## Toxoplasma gondii TGGT1_281580 (putative PP2C)

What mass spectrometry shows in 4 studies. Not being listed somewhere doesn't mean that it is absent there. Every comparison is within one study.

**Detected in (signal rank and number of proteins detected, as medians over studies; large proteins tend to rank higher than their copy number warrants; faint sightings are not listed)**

* tachyzoites  no. 1400 of 4800 (2 studies, 1300 to 1500)
* cultured cells  no. 1600 of 2600 (1 study)

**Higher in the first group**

* Toxoplasma gondii GT1 tachyzoites purified from infected human foreskin fibroblast cultures | iron depletion (deferoxamine) vs control | 1.7× (n=3)

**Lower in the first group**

* Toxoplasma gondii tachyzoites (RH dKU80 background) complemented with TgPRO, grown in human fibroblasts and isolated | RNA-binding-deficient TgPRO mutant vs wild-type TgPRO, both at ambient 21% oxygen | 1.8× (n=3)
* Toxoplasma gondii tachyzoites (RH dKU80 background) complemented with TgPRO, grown in human fibroblasts and isolated | 1% oxygen vs 21% oxygen, in parasites with wild-type TgPRO | 1.7× (n=3)